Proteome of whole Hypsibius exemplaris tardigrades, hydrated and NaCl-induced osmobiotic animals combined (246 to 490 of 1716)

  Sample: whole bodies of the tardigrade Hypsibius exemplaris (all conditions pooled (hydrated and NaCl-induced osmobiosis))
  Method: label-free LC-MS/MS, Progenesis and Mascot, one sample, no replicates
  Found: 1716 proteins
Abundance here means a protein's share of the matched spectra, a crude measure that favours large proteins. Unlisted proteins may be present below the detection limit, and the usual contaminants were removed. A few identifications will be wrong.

| rank | symbol | description | amount (%) |
| --- | --- | --- | --- |
| 246 | BV898_04271 | Acetyltransferase component of pyruvate dehydrogenase complex | 0.095 |
| 247 | BV898_01496 | Hva1_TUDOR domain-containing protein | 0.095 |
| 248 | BV898_09829 | Serine--tRNA ligase | 0.095 |
| 249 | BV898_05301 | Propionyl-CoA carboxylase alpha chain, mitochondrial | 0.095 |
| 250 | BV898_08342 | 40S ribosomal protein S25 | 0.094 |
| 251 | BV898_02858 | Ras-like GTP-binding protein Rho1 | 0.094 |
| 252 | BV898_03488 | Propionyl-CoA carboxylase beta chain, mitochondrial | 0.094 |
| 253 | BV898_08161 | Chitin-binding type-2 domain-containing protein | 0.094 |
| 254 | BV898_12316 | 60S ribosomal protein L17 | 0.094 |
| 255 | BV898_09438 | 40S ribosomal protein S11 | 0.093 |
| 256 | BV898_13339 | 60S ribosomal protein L11 | 0.093 |
| 257 | BV898_06881 | Putative Dipeptidyl aminopeptidase BIII | 0.093 |
| 258 | BV898_07788 | Calponin-homology (CH) domain-containing protein | 0.092 |
| 259 | BV898_09400 | Trans-1,2-dihydrobenzene-1,2-diol dehydrogenase | 0.092 |
| 260 | BV898_08343 | Serine/threonine-protein phosphatase 2A 65 kDa regulatory subunit A alpha isoform | 0.091 |
| 261 | BV898_01076 | Metallothionein-like protein 1 | 0.091 |
| 262 | BV898_11407 | Putative Histone H1-delta | 0.091 |
| 263 | BV898_09146 | Alcohol dehydrogenase | 0.091 |
| 264 | BV898_00071 | Putative Vitamin K-dependent protein C | 0.091 |
| 265 | BV898_11107 | Phospholipase A2 | 0.09 |
| 266 | BV898_00235 | Putative Zinc finger protein 726 | 0.089 |
| 267 | BV898_07790 | Golgi apparatus protein 1 | 0.089 |
| 268 | BV898_13234 | T-complex protein 1 subunit alpha | 0.089 |
| 269 | BV898_03517 | Lethal(2) giant larvae protein-like protein 2 | 0.089 |
| 270 | BV898_10551 | Mandelamide hydrolase | 0.089 |
| 271 | BV898_13131 | Ribosomal protein L15 | 0.089 |
| 272 | BV898_06176 | Serpin B8 | 0.088 |
| 273 | BV898_04921 | ATP-dependent 6-phosphofructokinase | 0.088 |
| 274 | BV898_12780 | T-complex protein 1 subunit eta | 0.088 |
| 275 | BV898_03326 | Putative Myosin, essential light chain | 0.088 |
| 276 | BV898_12575 | Putative 40S ribosomal protein S19 | 0.088 |
| 277 | BV898_13807 | Stress-induced-phosphoprotein 1 | 0.087 |
| 278 | BV898_06906 | MATH domain-containing protein | 0.087 |
| 279 | BV898_10058 | Acetoacetate decarboxylase | 0.087 |
| 280 | BV898_14287 | V-type proton ATPase subunit | 0.087 |
| 281 | BV898_01770 | Phosphate carrier protein, mitochondrial | 0.087 |
| 282 | BV898_04248 | Putative Glutathione S-transferase Mu 1 | 0.086 |
| 283 | BV898_01917 | Isoleucine--tRNA ligase | 0.086 |
| 284 | BV898_11402 | Arginine kinase | 0.086 |
| 285 | BV898_07507 | T-complex protein 1 subunit beta | 0.086 |
| 286 | BV898_02634 | Serine/arginine-rich splicing factor 1 | 0.086 |
| 287 | BV898_08045 | Neprilysin-11 | 0.086 |
| 288 | BV898_07369 | Temptin | 0.086 |
| 289 | BV898_03742 | 60S ribosomal protein L14 | 0.086 |
| 290 | BV898_12893 | Glutathione reductase | 0.086 |
| 291 | BV898_02890 | Calcium-transporting ATPase | 0.086 |
| 292 | BV898_11786 | Cytochrome P450 3A29 | 0.085 |
| 293 | BV898_01301 | Transcriptional regulator icp22 | 0.085 |
| 294 | BV898_13769 | 40S ribosomal protein S20 | 0.084 |
| 295 | BV898_10080 | Kynurenine--oxoglutarate transaminase 3 | 0.083 |
| 296 | BV898_02344 | Serine/arginine-rich splicing factor 2 | 0.083 |
| 297 | BV898_02219 | 60S ribosomal protein L26 | 0.083 |
| 298 | BV898_00260 | Sarcalumenin | 0.083 |
| 299 | BV898_08756 | ZP domain-containing protein | 0.083 |
| 300 | BV898_00691 | T-complex protein 1 subunit delta | 0.082 |
| 301 | BV898_13960 | Serum paraoxonase/arylesterase 2 | 0.082 |
| 302 | BV898_07677 | Phenylalanine--tRNA ligase beta subunit | 0.082 |
| 303 | BV898_04482 | Peroxiredoxin-4 | 0.082 |
| 304 | BV898_01446 | Thioredoxin reductase 1, cytoplasmic | 0.082 |
| 305 | BV898_05534 | V-type proton ATPase subunit a | 0.082 |
| 306 | BV898_12556 | Talin-1 | 0.081 |
| 307 | A0A125S9M4 | Lamin-1 | 0.081 |
| 308 | BV898_02837 | Lysosomal alpha-glucosidase | 0.081 |
| 309 | BV898_06904 | RNA-binding protein 34 | 0.081 |
| 310 | BV898_07529 | Putative Serine hydrolase-like protein | 0.081 |
| 311 | BV898_10720 | Elongation factor 1-gamma | 0.08 |
| 312 | BV898_06733 | SHSP domain-containing protein | 0.08 |
| 313 | BV898_07072 | HMG box domain-containing protein | 0.08 |
| 314 | BV898_07713 | Enoyl-CoA hydratase, mitochondrial | 0.08 |
| 315 | BV898_07818 | 40S ribosomal protein S16 | 0.08 |
| 316 | BV898_06777 | von Willebrand factor A domain-containing protein | 0.08 |
| 317 | BV898_07974 | Phosphoserine aminotransferase | 0.08 |
| 318 | BV898_07350 | RNA helicase | 0.079 |
| 319 | BV898_13930 | S-adenosylmethionine synthase | 0.079 |
| 320 | BV898_00576 | Putative Serine hydrolase-like protein | 0.078 |
| 321 | BV898_06563 | Putative 40S ribosomal protein S10 | 0.078 |
| 322 | BV898_04317 | 1,4-alpha-glucan branching enzyme | 0.078 |
| 323 | BV898_10291 | Putative Cofilin/actin-depolymerizing factor-like protein | 0.078 |
| 324 | BV898_03465 | CUB domain-containing protein | 0.078 |
| 325 | BV898_12408 | Fasciclin-2 | 0.078 |
| 326 | BV898_05873 | Quinone oxidoreductase | 0.078 |
| 327 | BV898_09937 | Putative Cytochrome b561 | 0.078 |
| 328 | BV898_13040 | C-1-tetrahydrofolate synthase, cytoplasmic | 0.078 |
| 329 | BV898_10884 | Succinate-semialdehyde dehydrogenase | 0.078 |
| 330 | BV898_04474 | Aquaporin-10 | 0.077 |
| 331 | BV898_12171 | Conserved secreted protein | 0.077 |
| 332 | BV898_07364 | Annexin | 0.077 |
| 333 | BV898_04799 | 60S ribosomal protein L8 | 0.077 |
| 334 | BV898_03865 | Putative Cellular retinoic acid-binding protein 1 | 0.077 |
| 335 | BV898_00483 | Glutathione S-transferase omega | 0.076 |
| 336 | BV898_05039 | Putative Transient receptor potential cation channel subfamily M member 6 | 0.076 |
| 337 | BV898_01949 | Nesprin-1 | 0.075 |
| 338 | BV898_00983 | Fumarate hydratase | 0.075 |
| 339 | BV898_02880 | ATP synthase subunit gamma, mitochondrial | 0.075 |
| 340 | BV898_13210 | 60S ribosomal protein L35a | 0.075 |
| 341 | BV898_08178 | Lysine--tRNA ligase | 0.075 |
| 342 | BV898_02824 | Putative Neurotrimin | 0.074 |
| 343 | BV898_08392 | Glutamate--cysteine ligase | 0.074 |
| 344 | BV898_13805 | Dihydrolipoyllysine-residue succinyltransferase component of 2-oxoglutarate dehydrogenase complex, mitochondrial | 0.074 |
| 345 | BV898_01654 | Acid ceramidase | 0.074 |
| 346 | BV898_12391 | Serine/threonine-protein kinase Chk1 | 0.074 |
| 347 | BV898_05118 | Ribose-phosphate diphosphokinase | 0.074 |
| 348 | BV898_00724 | Putative Muscle LIM protein 1 | 0.074 |
| 349 | BV898_01892 | Hypoxia up-regulated protein 1 | 0.073 |
| 350 | BV898_09295 | Bifunctional glutamate/proline--tRNA ligase | 0.073 |
| 351 | BV898_03185 | ADP-ribosylation factor | 0.072 |
| 352 | BV898_11411 | 60S ribosomal protein L30 | 0.072 |
| 353 | BV898_11902 | Cathepsin B | 0.072 |
| 354 | BV898_00662 | Allene oxide synthase-lipoxygenase protein | 0.072 |
| 355 | BV898_12749 | Putative Troponin I | 0.072 |
| 356 | BV898_01826 | Peroxiredoxin-1 | 0.072 |
| 357 | BV898_02259 | Extended synaptotagmin-2 | 0.071 |
| 358 | BV898_00200 | Peptidase M12A domain-containing protein | 0.071 |
| 359 | BV898_08958 | Eukaryotic translation initiation factor 3 subunit C | 0.071 |
| 360 | BV898_05916 | Farnesyl pyrophosphate synthase | 0.071 |
| 361 | BV898_01276 | Putative Pancreatic triacylglycerol lipase | 0.071 |
| 362 | BV898_05365 | Alanine transaminase | 0.071 |
| 363 | BV898_01413 | Beta carbonic anhydrase 1 | 0.071 |
| 364 | BV898_12459 | H/ACA ribonucleoprotein complex subunit 4 | 0.07 |
| 365 | BV898_00103 | Ras-related protein Rab-3 | 0.07 |
| 366 | BV898_02517 | Kinectin | 0.07 |
| 367 | BV898_11409 | 26S protease regulatory subunit 4 | 0.07 |
| 368 | BV898_03824 | Acetyl-CoA acetyltransferase, cytosolic | 0.07 |
| 369 | BV898_02320 | Isocitrate dehydrogenase | 0.07 |
| 370 | BV898_04676 | Guanine nucleotide-binding protein G(O) subunit alpha | 0.07 |
| 371 | BV898_09025 | AA1-like domain-containing protein | 0.07 |
| 372 | BV898_03259 | Secreted protein | 0.069 |
| 373 | BV898_08380 | Coatomer subunit alpha | 0.069 |
| 374 | BV898_13342 | Protein LSM14 homolog B | 0.069 |
| 375 | BV898_13150 | 60S ribosomal protein L10 | 0.069 |
| 376 | BV898_04008 | 60S acidic ribosomal protein P2 | 0.068 |
| 377 | BV898_14179 | Eukaryotic translation initiation factor 3 subunit A | 0.068 |
| 378 | BV898_04802 | Fungal_trans domain-containing protein | 0.068 |
| 379 | BV898_02621 | Short-chain specific acyl-CoA dehydrogenase, mitochondrial | 0.067 |
| 380 | BV898_11086 | Histone H2A | 0.067 |
| 381 | BV898_02213 | Cystathionine gamma-lyase | 0.067 |
| 382 | BV898_07558 | 1,5-anhydro-D-fructose reductase | 0.067 |
| 383 | BV898_01950 | DUF2382 domain-containing protein | 0.067 |
| 384 | BV898_00874 | Urocanate hydratase | 0.067 |
| 385 | BV898_00932 | Leucine--tRNA ligase | 0.067 |
| 386 | BV898_11396 | Leucine-rich PPR motif-containing protein, mitochondrial | 0.067 |
| 387 | BV898_05627 | Sema domain-containing protein | 0.067 |
| 388 | BV898_12551 | 40S ribosomal protein S12 | 0.067 |
| 389 | BV898_08523 | Methylmalonyl-CoA mutase | 0.066 |
| 390 | BV898_04922 | Ribosomal protein L19 | 0.066 |
| 391 | BV898_14210 | ApeC domain-containing protein | 0.066 |
| 392 | BV898_00335 | I-set domain-containing protein | 0.066 |
| 393 | BV898_05555 | Proteasome subunit beta | 0.066 |
| 394 | BV898_09726 | 26S proteasome non-ATPase regulatory subunit 2 | 0.065 |
| 395 | BV898_06427 | T-complex protein 1 subunit epsilon | 0.065 |
| 396 | BV898_03955 | Putative Cytochrome b5 | 0.065 |
| 397 | BV898_05026 | 14-3-3 protein epsilon | 0.065 |
| 398 | BV898_13238 | Short/branched chain specific acyl-CoA dehydrogenase, mitochondrial | 0.065 |
| 399 | BV898_05884 | cAMP-dependent protein kinase regulatory subunit | 0.065 |
| 400 | BV898_05810 | Beta-1,4-mannosyltransferase bre-3 | 0.065 |
| 401 | BV898_09288 | Putative Cytochrome b-c1 complex subunit 2, mitochondrial | 0.065 |
| 402 | BV898_02990 | Putative Insulin-like growth factor-binding protein-related protein 1 | 0.065 |
| 403 | BV898_03429 | Late embryogenesis abundant protein | 0.065 |
| 404 | BV898_03511 | Fructose-bisphosphatase | 0.065 |
| 405 | BV898_01048 | T-complex protein 1 subunit zeta | 0.065 |
| 406 | BV898_05036 | LSDAT_euk domain-containing protein | 0.065 |
| 407 | BV898_06984 | Putative Serine protease 30 | 0.065 |
| 408 | BV898_04726 | Methyltransf_25 domain-containing protein | 0.065 |
| 409 | BV898_05676 | D-3-phosphoglycerate dehydrogenase | 0.065 |
| 410 | BV898_08828 | Serine/threonine-protein phosphatase | 0.065 |
| 411 | BV898_12434 | Glucosidase 2 subunit beta | 0.065 |
| 412 | BV898_11397 | Trifunctional enzyme subunit beta, mitochondrial | 0.065 |
| 413 | BV898_00591 | Cytochrome P450 2U1 | 0.064 |
| 414 | BV898_07185 | 40S ribosomal protein S14 | 0.064 |
| 415 | BV898_06077 | Putative Neuronal acetylcholine receptor subunit alpha-2 | 0.064 |
| 416 | BV898_04112 | 14_3_3 domain-containing protein | 0.064 |
| 417 | BV898_08140 | Coatomer subunit beta | 0.064 |
| 418 | BV898_05384 | Multifunctional fusion protein | 0.064 |
| 419 | BV898_03501 | Putative Glutathione S-transferase 1 | 0.064 |
| 420 | BV898_08769 | Glycogen [starch] synthase | 0.064 |
| 421 | BV898_04362 | Similar to | 0.063 |
| 422 | BV898_10669 | Putative Phenylethanolamine N-methyltransferase | 0.063 |
| 423 | BV898_07594 | Asparagine--tRNA ligase | 0.063 |
| 424 | BV898_07828 | Cathepsin L | 0.063 |
| 425 | BV898_11075 | Isocitrate dehydrogenase | 0.063 |
| 426 | BV898_13637 | Succinate--CoA ligase | 0.062 |
| 427 | BV898_03599 | Prothymosin alpha | 0.062 |
| 428 | BV898_10303 | Leukocyte elastase inhibitor C | 0.062 |
| 429 | BV898_09964 | Putative THO complex subunit 4 | 0.062 |
| 430 | BV898_03519 | Secreted protein | 0.062 |
| 431 | BV898_04037 | Proteasome subunit alpha type | 0.062 |
| 432 | BV898_06269 | Putative Pentatricopeptide repeat-containing protein 2, mitochondrial | 0.062 |
| 433 | BV898_10056 | Acetoacetate decarboxylase | 0.062 |
| 434 | BV898_12665 | Glutamine--tRNA ligase | 0.061 |
| 435 | BV898_03693 | V-type proton ATPase subunit E | 0.061 |
| 436 | BV898_06781 | 40S ribosomal protein S15 | 0.061 |
| 437 | BV898_01807 | Proteasome subunit alpha type | 0.061 |
| 438 | BV898_06729 | Eukaryotic translation initiation factor 3 subunit I | 0.061 |
| 439 | BV898_01586 | Insulin-degrading enzyme | 0.061 |
| 440 | BV898_13273 | 40S ribosomal protein S24 | 0.061 |
| 441 | BV898_11189 | UDP-glucose 4-epimerase | 0.061 |
| 442 | BV898_00281 | Quinone oxidoreductase | 0.061 |
| 443 | BV898_10233 | Chitin-binding type-2 domain-containing protein | 0.061 |
| 444 | BV898_13950 | GTP:AMP phosphotransferase, mitochondrial | 0.061 |
| 445 | BV898_11684 | Putative Heterochromatin-associated protein MENT | 0.061 |
| 446 | BV898_01326 | CUB domain-containing protein | 0.061 |
| 447 | BV898_02503 | Putative NADH dehydrogenase [ubiquinone] 1 alpha subcomplex subunit 8 | 0.061 |
| 448 | BV898_11431 | Peptidylprolyl isomerase | 0.061 |
| 449 | BV898_00851 | NADPH--cytochrome P450 reductase | 0.06 |
| 450 | BV898_08682 | Uncharacterized protein | 0.06 |
| 451 | BV898_10834 | Protein ERGIC-53 | 0.06 |
| 452 | BV898_07217 | Coatomer subunit delta | 0.06 |
| 453 | BV898_10623 | Glutamine--fructose-6-phosphate transaminase (isomerizing) | 0.06 |
| 454 | BV898_06175 | Serpin B9 | 0.059 |
| 455 | BV898_03660 | Carnitine O-palmitoyltransferase | 0.059 |
| 456 | BV898_02969 | Dystroglycan 1 | 0.059 |
| 457 | BV898_06186 | Neutral alpha-glucosidase AB | 0.059 |
| 458 | BV898_06476 | Putative Testicular acid phosphatase-like protein | 0.058 |
| 459 | BV898_08102 | Lambda-crystallin-like protein | 0.058 |
| 460 | BV898_00704 | Isocitrate dehydrogenase | 0.058 |
| 461 | BV898_11289 | Transmembrane protein | 0.058 |
| 462 | BV898_04386 | 2-oxoisovalerate dehydrogenase subunit alpha | 0.058 |
| 463 | BV898_11743 | Proline iminopeptidase | 0.058 |
| 464 | BV898_09645 | Succinyl-CoA:3-ketoacid-coenzyme A transferase | 0.058 |
| 465 | BV898_07251 | UTP--glucose-1-phosphate uridylyltransferase | 0.057 |
| 466 | BV898_05377 | Protein phosphatase 1B | 0.057 |
| 467 | BV898_01080 | Calponin-like protein OV9M | 0.057 |
| 468 | BV898_04032 | Unconventional myosin-Ic | 0.057 |
| 469 | BV898_11919 | Putative Fatty acid-binding protein, adipocyte | 0.057 |
| 470 | BV898_14012 | GTP cyclohydrolase 1 | 0.057 |
| 471 | BV898_11893 | Putative Troponin T, skeletal muscle | 0.057 |
| 472 | BV898_08755 | Putative WD repeat domain phosphoinositide-interacting protein 2 | 0.057 |
| 473 | BV898_02960 | Isovaleryl-CoA dehydrogenase, mitochondrial | 0.057 |
| 474 | BV898_08975 | Malate/(S)-sulfolactate dehydrogenase | 0.057 |
| 475 | BV898_09455 | Protein disulfide-isomerase A4 | 0.057 |
| 476 | BV898_00018 | Protein NDRG3 | 0.057 |
| 477 | BV898_06439 | MIF4G domain-containing protein | 0.057 |
| 478 | BV898_01784 | Alpha-aminoadipic semialdehyde synthase, mitochondrial | 0.057 |
| 479 | BV898_09705 | Cullin-4A | 0.057 |
| 480 | BV898_05003 | Putative Ganglioside-induced differentiation-associated protein 1 | 0.056 |
| 481 | BV898_00093 | Profilin | 0.056 |
| 482 | BV898_06423 | Putative Very-long-chain 3-oxoacyl-CoA reductase | 0.056 |
| 483 | A0A125S9M6 | Cytotardin | 0.056 |
| 484 | BV898_05084 | Calcium-activated potassium channel slowpoke | 0.056 |
| 485 | BV898_04320 | Paxillin | 0.055 |
| 486 | BV898_04387 | Heterogeneous nuclear ribonucleoprotein L | 0.055 |
| 487 | BV898_13994 | Hemerythrin domain-containing protein | 0.055 |
| 488 | BV898_11410 | V-type proton ATPase subunit H | 0.055 |
| 489 | BV898_08889 | Phosphoglucomutase-2 | 0.055 |
| 490 | BV898_05691 | Dehydrogenase/reductase SDR family member 1 | 0.055 |